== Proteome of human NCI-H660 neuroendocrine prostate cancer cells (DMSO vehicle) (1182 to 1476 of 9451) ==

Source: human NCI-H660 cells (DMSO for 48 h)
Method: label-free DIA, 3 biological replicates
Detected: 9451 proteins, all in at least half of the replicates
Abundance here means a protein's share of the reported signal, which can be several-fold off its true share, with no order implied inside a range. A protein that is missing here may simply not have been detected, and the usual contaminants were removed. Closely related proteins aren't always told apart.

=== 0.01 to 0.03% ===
Gene name	Protein id	Description
AAAS	Q9NRG9	Aladin
ABCF3	Q9NUQ8	ATP-binding cassette sub-family F member 3
ABHD14B	Q96IU4	Putative protein-lysine deacylase ABHD14B
ACAA1	P09110	3-ketoacyl-CoA thiolase, peroxisomal
ACAD9	Q9H845	Complex I assembly factor ACAD9, mitochondrial
ACIN1	Q9UKV3	Apoptotic chromatin condensation inducer in the nucleus
ACOT13	Q9NPJ3	Acyl-coenzyme A thioesterase 13
ACOT9	Q9Y305	Acyl-coenzyme A thioesterase 9, mitochondrial
ACSL4	O60488	Long-chain-fatty-acid--CoA ligase 4
ADNP	Q9H2P0	Activity-dependent neuroprotector homeobox protein
ADSS2	P30520	Adenylosuccinate synthetase isozyme 2
AIMP1	Q12904	Aminoacyl tRNA synthase complex-interacting multifunctional protein 1
AK4	P27144	Adenylate kinase 4, mitochondrial
ANP32E	Q9BTT0	Acidic leucine-rich nuclear phosphoprotein 32 family member E
AP1G2	O75843	AP-1 complex subunit gamma-like 2
AP2A2	O94973	AP-2 complex subunit alpha-2
APOD	P05090	Apolipoprotein D
APPL1	Q9UKG1	DCC-interacting protein 13-alpha
ARL6IP5	O75915	PRA1 family protein 3
ASRGL1	Q7L266	Isoaspartyl peptidase/L-asparaginase
ATL3	Q6DD88	Atlastin-3
ATP6V0D1	P61421	V-type proton ATPase subunit d 1
BABAM2	Q9NXR7	BRISC and BRCA1-A complex member 2
BAG6	P46379	Large proline-rich protein BAG6
BAX	Q07812	Apoptosis regulator BAX
BCCIP	Q9P287	BRCA2 and CDKN1A-interacting protein
BCKDHA	P12694	2-oxoisovalerate dehydrogenase subunit alpha, mitochondrial
BCKDHB	P21953	2-oxoisovalerate dehydrogenase subunit beta, mitochondrial
BCLAF1	Q9NYF8	Bcl-2-associated transcription factor 1
BRD4	O60885	Bromodomain-containing protein 4
BROX	Q5VW32	BRO1 domain-containing protein BROX
CAMK2D	Q13557	Calcium/calmodulin-dependent protein kinase type II subunit delta
CBX1	P83916	Chromobox protein homolog 1
CCDC47	Q96A33	PAT complex subunit CCDC47
CDK1	P06493	Cyclin-dependent kinase 1
CDK4	P11802	Cyclin-dependent kinase 4
CDK5RAP3	Q96JB5	CDK5 regulatory subunit-associated protein 3
COPG2	Q9UBF2	Coatomer subunit gamma-2
CORO1C	Q9ULV4	Coronin-1C
COX5A	P20674	Cytochrome c oxidase subunit 5A, mitochondrial
COX6B1	P14854	Cytochrome c oxidase subunit 6B1
CPD	O75976	Carboxypeptidase D
CPT1A	P50416	Carnitine O-palmitoyltransferase 1, liver isoform
CSK	P41240	Tyrosine-protein kinase CSK
CSTF2	P33240	Cleavage stimulation factor subunit 2
CTNNBL1	Q8WYA6	Beta-catenin-like protein 1
CTPS2	Q9NRF8	CTP synthase 2
CYB5B	O43169	Cytochrome b5 type B
CYFIP1	Q7L576	Cytoplasmic FMR1-interacting protein 1
DAD1	P61803	Dolichyl-diphosphooligosaccharide--protein glycosyltransferase subunit DAD1
DBT	P11182	Lipoamide acyltransferase component of branched-chain alpha-keto acid dehydrogenase complex, mitochondrial
DDX27	Q96GQ7	Probable ATP-dependent RNA helicase DDX27
DHCR24	Q15392	Delta(24)-sterol reductase
DHRS7	Q9Y394	Dehydrogenase/reductase SDR family member 7
DHTKD1	Q96HY7	2-oxoadipate dehydrogenase complex component E1
DIAPH1	O60610	Protein diaphanous homolog 1
DNAJA1	P31689	DnaJ homolog subfamily A member 1
DNM1L	O00429	Dynamin-1-like protein
DNMT1	P26358	DNA (cytosine-5)-methyltransferase 1
DPP7	Q9UHL4	Dipeptidyl peptidase 2
DPY19L1	Q2PZI1	Protein C-mannosyl-transferase DPY19L1
DYNLT1	P63172	Dynein light chain Tctex-type 1
ECI2	O75521	Enoyl-CoA delta isomerase 2
EFTUD2	Q15029	116 kDa U5 small nuclear ribonucleoprotein component
EIF1	P41567	Eukaryotic translation initiation factor 1
EIF1AX	P47813	Eukaryotic translation initiation factor 1A, X-chromosomal
EIF2A	Q9BY44	Eukaryotic translation initiation factor 2A
EIF3L	Q9Y262	Eukaryotic translation initiation factor 3 subunit L
EIF3M	Q7L2H7	Eukaryotic translation initiation factor 3 subunit M
EIF4H	Q15056	Eukaryotic translation initiation factor 4H
EIF5B	O60841	Eukaryotic translation initiation factor 5B
ELMOD2	Q8IZ81	ELMO domain-containing protein 2
ELOB	Q15370	Elongin-B
EMC1	Q8N766	ER membrane protein complex subunit 1
EMC2	Q15006	ER membrane protein complex subunit 2
EMG1	Q92979	Ribosomal RNA small subunit methyltransferase NEP1
ERI3	O43414	ERI1 exoribonuclease 3
ERP44	Q9BS26	Endoplasmic reticulum resident protein 44
EXOC2	Q96KP1	Exocyst complex component 2
EXOC3	O60645	Exocyst complex component 3
FAHD2A	Q96GK7	Oxaloacetate tautomerase FAHD2A, mitochondrial
FKBP1A	P62942	Peptidyl-prolyl cis-trans isomerase FKBP1A
FXR1	P51114	RNA-binding protein FXR1
FXR2	P51116	RNA-binding protein FXR2
GATD3	P0DPI2	Glutamine amidotransferase-like class 1 domain-containing protein 3, mitochondrial
GBE1	Q04446	1,4-alpha-glucan-branching enzyme
GGT1	P19440	Glutathione hydrolase 1 proenzyme
GK	P32189	Glycerol kinase
GLB1	P16278	Beta-galactosidase
GLUD1	P00367	Glutamate dehydrogenase 1, mitochondrial
GMPR2	Q9P2T1	GMP reductase 2
GOLGA2	Q08379	Golgin subfamily A member 2
GRHPR	Q9UBQ7	Glyoxylate reductase/hydroxypyruvate reductase
GTPBP2	Q9BX10	GTP-binding protein 2
GTPBP4	Q9BZE4	GTP-binding protein 4
HAGH	Q16775	Hydroxyacylglutathione hydrolase, mitochondrial
HDHD5	Q9BXW7	Haloacid dehalogenase-like hydrolase domain-containing 5
HK2	P52789	Hexokinase-2
HMCES	Q96FZ2	Abasic site processing protein HMCES
HMGCL	P35914	Hydroxymethylglutaryl-CoA lyase, mitochondrial
HMOX2	P30519	Heme oxygenase 2
HPF1	Q9NWY4	Histone PARylation factor 1
HSD17B11	Q8NBQ5	Estradiol 17-beta-dehydrogenase 11
HSPA4L	O95757	Heat shock 70 kDa protein 4L
IDH3A	P50213	Isocitrate dehydrogenase [NAD] subunit alpha, mitochondrial
ILVBL	A1L0T0	2-hydroxyacyl-CoA lyase 2
IRF2BPL	Q9H1B7	Probable E3 ubiquitin-protein ligase IRF2BPL
ITM2B	Q9Y287	Integral membrane protein 2B
ITPR3	Q14573	Inositol 1,4,5-trisphosphate-gated calcium channel ITPR3
JMJD6	Q6NYC1	Bifunctional arginine demethylase and lysyl-hydroxylase JMJD6
KARS1	Q15046	Lysine--tRNA ligase
KIF22	Q14807	Kinesin-like protein KIF22
KLC2	Q9H0B6	Kinesin light chain 2
KPNA4	O00629	Importin subunit alpha-3
KRT19	P08727	Keratin, type I cytoskeletal 19
LANCL1	O43813	Glutathione S-transferase LANCL1
LARS2	Q15031	Leucine--tRNA ligase, mitochondrial
LASP1	Q14847	LIM and SH3 domain protein 1
LETM1	O95202	Mitochondrial proton/calcium exchanger protein
LGALS3BP	Q08380	Galectin-3-binding protein
LMNA	P02545	Prelamin-A/C
LRRC40	Q9H9A6	Leucine-rich repeat-containing protein 40
LSM6	P62312	U6 snRNA-associated Sm-like protein LSm6
LTA4H	P09960	Leukotriene A-4 hydrolase
LUC7L2	Q9Y383	Putative RNA-binding protein Luc7-like 2
MACROD1	Q9BQ69	ADP-ribose glycohydrolase MACROD1
MACROH2A2	Q9P0M6	Core histone macro-H2A.2
MAIP1	Q8WWC4	m-AAA protease-interacting protein 1, mitochondrial
MAN2B1	O00754	Lysosomal alpha-mannosidase
MBNL1	Q9NR56	Muscleblind-like protein 1
MECR	Q9BV79	Enoyl-[acyl-carrier-protein] reductase, mitochondrial
METAP2	P50579	Methionine aminopeptidase 2
MLEC	Q14165	Malectin
MMAB	Q96EY8	Corrinoid adenosyltransferase MMAB
MMUT	P22033	Methylmalonyl-CoA mutase, mitochondrial
MON2	Q7Z3U7	Protein MON2 homolog
MOSPD2	Q8NHP6	Motile sperm domain-containing protein 2
MPI	P34949	Mannose-6-phosphate isomerase
MRE11	P49959	Double-strand break repair protein MRE11
MRPL40	Q9NQ50	Large ribosomal subunit protein mL40
MRPL45	Q9BRJ2	Large ribosomal subunit protein mL45
MRPS16	Q9Y3D3	Small ribosomal subunit protein bS16m
MRPS18A	Q9NVS2	Large ribosomal subunit protein mL66
MRPS27	Q92552	Small ribosomal subunit protein mS27
MRPS35	P82673	Small ribosomal subunit protein mS35
MRTO4	Q9UKD2	mRNA turnover protein 4 homolog
MSI2	Q96DH6	RNA-binding protein Musashi homolog 2
MTARC1	Q5VT66	Mitochondrial amidoxime-reducing component 1
MTCH1	Q9NZJ7	Mitochondrial carrier homolog 1
MTX1	Q13505	Metaxin-1
MYO1B	O43795	Unconventional myosin-Ib
MYO1D	O94832	Unconventional myosin-Id
MYO6	Q9UM54	Unconventional myosin-VI
NACA	E9PAV3	Nascent polypeptide-associated complex subunit alpha, muscle-specific form
NAGK	Q9UJ70	N-acetyl-D-glucosamine kinase
NARS2	Q96I59	Asparaginyl-tRNA synthetase
NCSTN	Q92542	Nicastrin
NDUFA2	O43678	NADH dehydrogenase [ubiquinone] 1 alpha subcomplex subunit 2
NIF3L1	Q9GZT8	NIF3-like protein 1
NIPSNAP1	Q9BPW8	Protein NipSnap homolog 1
NKIRAS2	Q9NYR9	NF-kappa-B inhibitor-interacting Ras-like protein 2
NOL9	Q5SY16	Polynucleotide 5'-hydroxyl-kinase NOL9
NPC1	O15118	NPC intracellular cholesterol transporter 1
NRDC	O43847	Nardilysin
NSUN2	Q08J23	RNA cytosine C(5)-methyltransferase NSUN2
NUDCD1	Q96RS6	NudC domain-containing protein 1
NUMA1	Q14980	Nuclear mitotic apparatus protein 1
NUP160	Q12769	Nuclear pore complex protein Nup160
NXN	Q6DKJ4	Nucleoredoxin
OCIAD2	Q56VL3	OCIA domain-containing protein 2
OSBP	P22059	Oxysterol-binding protein 1
OSGEP	Q9NPF4	tRNA N6-adenosine threonylcarbamoyltransferase
OTULIN	Q96BN8	Ubiquitin thioesterase otulin
PARS2	Q7L3T8	Probable proline--tRNA ligase, mitochondrial
PCCA	P05165	Propionyl-CoA carboxylase alpha chain, mitochondrial
PCNP	Q8WW12	PEST proteolytic signal-containing nuclear protein
PDCD4	Q53EL6	Programmed cell death protein 4
PDXK	O00764	Pyridoxal kinase
PEX14	O75381	Peroxisomal membrane protein PEX14
PFDN6	O15212	Prefoldin subunit 6
PGM2L1	Q6PCE3	Glucose 1,6-bisphosphate synthase
PGM3	O95394	Phosphoacetylglucosamine mutase
PHF5A	Q7RTV0	PHD finger-like domain-containing protein 5A
PIGO	Q8TEQ8	GPI ethanolamine phosphate transferase 3, catalytic subunit
PIGT	Q969N2	GPI-anchor transamidase component PIGT
PIGU	Q9H490	GPI-anchor transamidase component PIGU
PIN1	Q13526	Peptidyl-prolyl cis-trans isomerase NIMA-interacting 1
PIP4K2C	Q8TBX8	Phosphatidylinositol 5-phosphate 4-kinase type-2 gamma
PLOD1	Q02809	Procollagen-lysine,2-oxoglutarate 5-dioxygenase 1
PNN	Q9H307	Pinin
PNPT1	Q8TCS8	Polyribonucleotide nucleotidyltransferase 1, mitochondrial
POLD1	P28340	DNA polymerase delta catalytic subunit
PPA1	Q15181	Inorganic pyrophosphatase
PPM1E	Q8WY54	Protein phosphatase 1E
PPM1G	O15355	Protein phosphatase 1G
PPOX	P50336	Protoporphyrinogen oxidase
PPP4C	P60510	Serine/threonine-protein phosphatase 4 catalytic subunit
PREB	Q9HCU5	Guanine nucleotide-exchange factor SEC12
PREP	P48147	Prolyl endopeptidase
PRPF31	Q8WWY3	U4/U6 small nuclear ribonucleoprotein Prp31
PRPF40A	O75400	Pre-mRNA-processing factor 40 homolog A
PRPS2	P11908	Ribose-phosphate pyrophosphokinase 2
PSMA5	P28066	Proteasome subunit alpha type-5
PSMB3	P49720	Proteasome subunit beta type-3
PSMB6	P28072	Proteasome subunit beta type-6
PSMF1	Q92530	Proteasome inhibitor PI31 subunit
PTK2	Q05397	Focal adhesion kinase 1
PYCR3	Q53H96	Pyrroline-5-carboxylate reductase 3
QNG1	Q5T6V5	Queuosine 5'-phosphate N-glycosylase/hydrolase
QRICH1	Q2TAL8	Transcriptional regulator QRICH1
RAB3GAP2	Q9H2M9	Rab3 GTPase-activating protein non-catalytic subunit
RAD50	Q92878	DNA repair protein RAD50
RAP1B	P61224	Ras-related protein Rap-1b
RBBP9	O75884	Serine hydrolase RBBP9
RBM17	Q96I25	Splicing factor 45
RBM8A	Q9Y5S9	RNA-binding protein 8A
RFC1	P35251	Replication factor C subunit 1
RHOT1	Q8IXI2	Mitochondrial Rho GTPase 1
RIC8A	Q9NPQ8	Chaperone Ric-8A
RMDN1	Q96DB5	Regulator of microtubule dynamics protein 1
RPL35A	P18077	Large ribosomal subunit protein eL33
RPL7L1	Q6DKI1	Ribosomal protein uL30-like
RPS15	P62841	Small ribosomal subunit protein uS19
RPS17	P08708	Small ribosomal subunit protein eS17
RPS20	P60866	Small ribosomal subunit protein uS10
RSL1D1	O76021	Ribosomal L1 domain-containing protein 1
SCAMP3	O14828	Secretory carrier-associated membrane protein 3
SDR16C5	Q8N3Y7	Epidermal retinol dehydrogenase 2
SEC24D	O94855	Protein transport protein Sec24D
SEC61B	P60468	Protein transport protein Sec61 subunit beta
SELENBP1	Q13228	Methanethiol oxidase
SERPINH1	P50454	Serpin H1
SF1	Q15637	Splicing factor 1
SIX3	O95343	Homeobox protein SIX3
SLC25A1	P53007	Tricarboxylate transport protein, mitochondrial
SLC25A24	Q6NUK1	Mitochondrial adenyl nucleotide antiporter SLC25A24
SLC27A4	Q6P1M0	Long-chain fatty acid transport protein 4
SMAD4	Q13485	Mothers against decapentaplegic homolog 4
SMARCA1	P28370	SWI/SNF-related matrix-associated actin-dependent regulator of chromatin subfamily A member 1
SMC1A	Q14683	Structural maintenance of chromosomes protein 1A
SMN1	Q16637	Survival motor neuron protein
SMPD4	Q9NXE4	Sphingomyelin phosphodiesterase 4
SNRPA1	P09661	U2 small nuclear ribonucleoprotein A'
SNTB1	Q13884	Beta-1-syntrophin
SNX2	O60749	Sorting nexin-2
SORD	Q00796	Sorbitol dehydrogenase
SPIN1	Q9Y657	Spindlin-1
SPTBN1	Q01082	Spectrin beta chain, non-erythrocytic 1
SRPRA	P08240	Signal recognition particle receptor subunit alpha
SRPRB	Q9Y5M8	Signal recognition particle receptor subunit beta
SRSF3	P84103	Serine/arginine-rich splicing factor 3
SRSF9	Q13242	Serine/arginine-rich splicing factor 9
SSR1	P43307	Translocon-associated protein subunit alpha
STMN2	Q93045	Stathmin-2
STXBP3	O00186	Syntaxin-binding protein 3
SUCLG2	Q96I99	Succinate--CoA ligase [GDP-forming] subunit beta, mitochondrial
TBC1D15	Q8TC07	TBC1 domain family member 15
TBCA	O75347	Tubulin-specific chaperone A
TBRG4	Q969Z0	FAST kinase domain-containing protein 4
TEX264	Q9Y6I9	Testis-expressed protein 264
THBS1	P07996	Thrombospondin-1
THOC3	Q96J01	THO complex subunit 3
THRAP3	Q9Y2W1	Thyroid hormone receptor-associated protein 3
TIA1	P31483	Cytotoxic granule associated RNA binding protein TIA1
TIAL1	Q01085	Nucleolysin TIAR
TICAM2	Q86XR7	TIR domain-containing adapter molecule 2
TIMM50	Q3ZCQ8	Mitochondrial import inner membrane translocase subunit TIM50
TLE3	Q04726	Transducin-like enhancer protein 3
TMED8	Q6PL24	Protein TMED8
TMEM205	Q6UW68	Transmembrane protein 205
TMEM68	Q96MH6	DGAT1/2-independent enzyme synthesizing storage lipids
TMX2	Q9Y320	Thioredoxin-related transmembrane protein 2
TNPO1	Q92973	Transportin-1
TOR2A	Q5JU69	Torsin-2A
TP53RK	Q96S44	EKC/KEOPS complex subunit TP53RK
TRIP13	Q15645	Pachytene checkpoint protein 2 homolog
TRIR	Q9BQ61	Telomerase RNA component interacting RNase
TSPAN13	O95857	Tetraspanin-13
TUBG1	P23258	Tubulin gamma-1 chain
TWF1	Q12792	Twinfilin-1
UBA6	A0AVT1	Ubiquitin-like modifier-activating enzyme 6
UBE2K	P61086	Ubiquitin-conjugating enzyme E2 K
UBQLN1	Q9UMX0	Ubiquilin-1
UBXN1	Q04323	UBX domain-containing protein 1
UCHL3	P15374	Ubiquitin carboxyl-terminal hydrolase isozyme L3
UFD1	Q92890	Ubiquitin recognition factor in ER-associated degradation protein 1
UFM1	P61960	Ubiquitin-fold modifier 1
UQCRH	P07919	Cytochrome b-c1 complex subunit 6, mitochondrial
USP11	P51784	Ubiquitin carboxyl-terminal hydrolase 11
VPS35L	Q7Z3J2	VPS35 endosomal protein-sorting factor-like
VPS51	Q9UID3	Vacuolar protein sorting-associated protein 51 homolog
XPNPEP1	Q9NQW7	Xaa-Pro aminopeptidase 1
XPO5	Q9HAV4	Exportin-5
XRCC1	P18887	DNA repair protein XRCC1
YARS2	Q9Y2Z4	Tyrosine--tRNA ligase, mitochondrial